**Homo sapiens TC2N, Tandem C2 domains nuclear protein**

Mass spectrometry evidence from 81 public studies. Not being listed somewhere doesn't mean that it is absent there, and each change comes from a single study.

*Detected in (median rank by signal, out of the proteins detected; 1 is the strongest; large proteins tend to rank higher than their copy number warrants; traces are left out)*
platelets	rank 820 of 3500 (5 studies, 580 to 1400)
sperm	rank 1100 of 5000 (3 studies, 1000 to 4300)
blood platelets	rank 840 of 2600 (4 studies, 650 to 960)
mammary xenograft tumor (Homo sapiens with Mus musculus)	rank 1700 of 8300 (1 study)
KM12 cells	rank 1700 of 6700 (1 study)
exocrine pancreas	rank 1700 of 5800 (2 studies)
LNCaP cells	rank 2100 of 6700 (3 studies, 1800 to 4200)
prostate cancer organoids	rank 2300 of 7100 (1 study)
blastocyst	rank 2100 of 5800 (1 study)
pancreas	rank 2300 of 6200 (3 studies, 2200 to 3900)
COR-L24 cells	rank 2900 of 8500 (1 study)
peripheral blood mononuclear cells	rank 2700 of 6500 (2 studies, 2200 to 3200)
BT-474 cells	rank 2600 of 5800 (2 studies, 2100 to 3100)
exocrine pancreas parenchyma	rank 2800 of 5900 (1 study)
KM12L4a cells	rank 2800 of 5600 (1 study)
LNCaP AI cells	rank 3100 of 6700 (1 study)
pancreatic islets	rank 2400 of 4100 (2 studies, 2300 to 2500)
nasal epithelium ALI culture	rank 2500 of 4300 (1 study)
lung	rank 3300 of 6700 (2 studies, 2900 to 3700)
honeycomb cyst airway	rank 2400 of 3500 (1 study)
SK-BR-3 cells	rank 3100 of 5700 (2 studies, 3000 to 3100)
breast tumor	rank 3400 of 6700 (1 study)
patient-derived tumoroids	rank 3400 of 6600 (1 study)
NCI-H660 cells	rank 4100 of 9500 (1 study)
nasal epithelium ALI culture (Homo sapiens with Severe acute respiratory syndrome coronavirus 2)	rank 2900 of 4300 (1 study)
T47D cells	rank 3500 of 6200 (2 studies, 3200 to 3700)
colon goblet cells	rank 3700 of 6800 (1 study)
CD4+ T cells	rank 3900 of 7700 (1 study)
VCaP cells	rank 3600 of 6300 (2 studies, 3000 to 4200)
MCF7 cells	rank 3600 of 6400 (5 studies, 250 to 5100)
pancreatic stroma	rank 3500 of 5300 (1 study)
BT-20 cells	rank 4500 of 8100 (1 study)
KM12C cells	rank 4100 of 6800 (1 study)
MFM223 and MDA-MB-231 cells	rank 4400 of 6900 (1 study)
MDA-MB-231 cells	rank 4500 of 7000 (1 study)
BT-549 cells	rank 4600 of 7000 (1 study)
pancreatic tumor	rank 5400 of 8200 (2 studies, 5000 to 5700)
Huh7 cells	rank 5500 of 8600 (2 studies, 4600 to 6500)
colon organoids	rank 5200 of 7500 (1 study)
colorectal tumor	rank 6400 of 10000 (1 study)
MDA-MB-468 cells	rank 7100 of 11000 (1 study)

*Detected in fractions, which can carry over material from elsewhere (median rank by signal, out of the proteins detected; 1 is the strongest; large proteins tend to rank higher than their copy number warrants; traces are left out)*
seminal plasma, extracellular vesicles	rank 190 of 2200 (1 study)
A549 cells, late endosomes (Homo sapiens with Influenza A virus)	rank 1400 of 7200 (1 study)
bronchial epithelial cells, mucus	rank 1100 of 4000 (1 study)
A549 cells, early endosomes (Homo sapiens with Influenza A virus)	rank 1600 of 7400 (1 study)

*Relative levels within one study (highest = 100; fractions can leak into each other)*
HCC1187 cells 100, HCC70 cells 88, SK-BR-3 cells 86, LCC2 cells 72, down to HCC1569 cells 34
HCC1419 cells 100, T47D cells 37, MCF7 cells 36, BT-20 cells 20, down to CAL-51 cells 15
MDA-MB-453 cells 100, SUM185PE cells 69, HCC2157 cells 61, HCC1937 cells 49, down to BT-549 cells 37
COR-L24 cells 100, SU.86.86 cells 3, TT cells 3, KYSE-270 cells 1

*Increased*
term vs second trimester gestation [extracellular vesicles isolated from human amniotic fluid]: 2.6x (n=6)
neoplastic parenchyma vs histologically healthy acinar parenchyma [microdissected parenchymal regions of pancreas from pancreatic ductal adenocarcinoma patients]: 1.7x (n=9)
day 10 of neuronal differentiation vs undifferentiated iPSCs [human KOLF2.1J iPSCs differentiated into neurons in culture]: 4.5x (n=5)
day 14 of neuronal differentiation vs undifferentiated iPSCs [human KOLF2.1J iPSCs differentiated into neurons in culture]: 5.4x (n=5)
day 21 of neuronal differentiation vs undifferentiated iPSCs [human KOLF2.1J iPSCs differentiated into neurons in culture]: 5.6x (n=5)
day 28 of neuronal differentiation vs undifferentiated iPSCs [human KOLF2.1J iPSCs differentiated into neurons in culture]: 9x (n=5)
LNCaP prostate cancer cells vs benign RWPE-1 cells, both in MEM [human LNCaP prostate cancer cells vs human RWPE-1 benign prostate epithelial cells]: quantified only in LNCaP (n=3)
10 nM R1881 vs ethanol vehicle [human LNCaP cells grown in charcoal-stripped serum medium]: 1.6x (n=3)
tamoxifen-resistant (TAMR) cells with 4-hydroxytamoxifen vs parental cells in normal medium [human MCF7 breast cancer cells]: 1.6x (n=3)
long-term estrogen deprivation vs parental regular medium [human MCF7 breast cancer cells]: 2.8x (n=3)

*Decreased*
alpha variant SARS-CoV-2 (3 days) vs not infected [human Calu-3 lung adenocarcinoma cells]: 1.4x (n=3)
induced hepatocytes vs iPSCs, both control [induced hepatocytes differentiated from human iPSCs in culture vs human induced pluripotent stem cells]: quantified only in iPSC control (n=5)
day 1 vs day 0 of neuronal differentiation [H9 human embryonic stem cells differentiating into induced neurons by NGN2 induction]: 1.3x (n=2)
day 2 vs day 0 of neuronal differentiation [H9 human embryonic stem cells differentiating into induced neurons by NGN2 induction]: 3.6x (n=2)
day 4 vs day 0 of neuronal differentiation [H9 human embryonic stem cells differentiating into induced neurons by NGN2 induction]: 13x (n=2)
day 6 vs day 0 of neuronal differentiation [H9 human embryonic stem cells differentiating into induced neurons by NGN2 induction]: 17x (n=2); this study has 3 more such comparisons
compound T (48 h) vs DMSO [human LNCaP cells]: 1.5x (n=3)
squamous cell carcinoma vs adenocarcinoma [early-stage non-small cell lung cancer tumours]: 1.7x (n=32)
large cell neuroendocrine carcinoma vs adenocarcinoma [early-stage non-small cell lung cancer tumours]: 1.5x (n=10)
SARS-CoV-2 infection (72 h) vs mock infection [primary human nasal epithelial cells differentiated at air-liquid interface]: 1.4x (n=6)
IFN-γ (24 h) vs no IFN-γ, both with negative control siRNA [human NCI-H1944 lung adenocarcinoma cells]: 1.6x (n=3)
IFN-γ (48 h) vs no IFN-γ, both with negative control siRNA [human NCI-H1944 lung adenocarcinoma cells]: 1.8x (n=3)
IFN-γ (24 h) vs no IFN-γ, both with PTP4A1 siRNA [human NCI-H1944 lung adenocarcinoma cells]: 1.6x (n=3)
IFN-γ (48 h) vs no IFN-γ, both with PTP4A1 siRNA [human NCI-H1944 lung adenocarcinoma cells]: 1.4x (n=3)

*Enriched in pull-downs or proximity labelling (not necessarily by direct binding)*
Kir2.1 wild-type BioID vs transmembrane control BioID [BirA*-FLAG bait BioID streptavidin pull-downs from human Flp-In T-REx 293 cells]: quantified only in Kir2.1 WT (n=3)
GFP-NRBP1 pull-down vs wild-type cells (no GFP), both treated with 0.5 M sorbitol for 30 min [anti-GFP pull-downs from human HEK293 cells]: 2.3x (n=5, technical repeats)

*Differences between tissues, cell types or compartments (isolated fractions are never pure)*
ductal organoids vs exocrine tissue [Homo sapiens]: 3.2x lower (n=2)
islets vs exocrine tissue, non-pregnant [Homo sapiens]: 5.2x lower (n=6)

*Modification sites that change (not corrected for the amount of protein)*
S102 phosphorylation (Q8N9U0): CRP-XL (10 µg/ml, 5 min) vs resting [washed blood platelets from healthy adult volunteers]: 1.6x higher (n=5)
S168 phosphorylation (Q8N9U0): MRTX1257 (24 h) vs DMSO [human NCI-H358 lung cancer cells]: 1.8x higher (n=4)
S168 phosphorylation (Q8N9U0): Salmonella infection (30 min) vs uninfected [human HCT116 cells]: 2.1x lower (n=3)
S168 phosphorylation (Q8N9U0): 1 day vs 0 min of differentiation [human pluripotent stem cells differentiating into cerebral organoids]: 1.8x lower (n=4)
S168 phosphorylation (Q8N9U0): 4 days vs 0 min of differentiation [human pluripotent stem cells differentiating into cerebral organoids]: 2.9x lower (n=4)
S168 phosphorylation (Q8N9U0): 8 days vs 0 min of differentiation [human pluripotent stem cells differentiating into cerebral organoids]: 2.4x lower (n=4)
S181 phosphorylation (Q8N9U0): 10% serum (10 min) vs untreated [human BT-474 cells]: 13x lower (n=4)
S182 phosphorylation (Q8N9U0): CRP-XL (10 µg/ml, 5 min) vs resting [washed blood platelets from healthy adult volunteers]: 1.9x higher (n=5)
S218 phosphorylation (Q8N9U0): ETC-159 (56 h) vs vehicle [orthotopic xenograft tumours of human HPAF-II pancreatic cancer cells in NSG mice]: 2.3x higher (n=5)
S24 phosphorylation (Q8N9U0): 10% serum (10 min) vs untreated [human BT-474 cells]: 77x higher (n=4)
S83 phosphorylation (Q8N9U0): 30 min anti-IgM stimulation vs unstimulated, both with DMSO solvent [human BL-2 Burkitt lymphoma cells]: 2.2x higher (n=2)
Y154 phosphotyrosine (Q8N9U0): ETC-159 (56 h) vs vehicle [orthotopic xenograft tumours of human HPAF-II pancreatic cancer cells in NSG mice]: 1.9x higher (n=5)